# Chlorocebus sabaeus FDXR NADPH:adrenodoxin oxidoreductase, mitochondrial [A0A0D9QX70]

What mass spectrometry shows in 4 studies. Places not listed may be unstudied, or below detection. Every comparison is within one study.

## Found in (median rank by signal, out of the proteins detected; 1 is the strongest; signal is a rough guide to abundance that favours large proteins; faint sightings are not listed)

Vero E6 cells (Chlorocebus sabaeus with Severe acute respiratory syndrome coronavirus 2) [no. 1100 of 4400 (3 studies, 560 to 2300)]
Vero E6 cells [no. 1300 of 5100 (2 studies, 1000 to 1500)]
COS-7 cells [no. 1900 of 7900 (1 study)]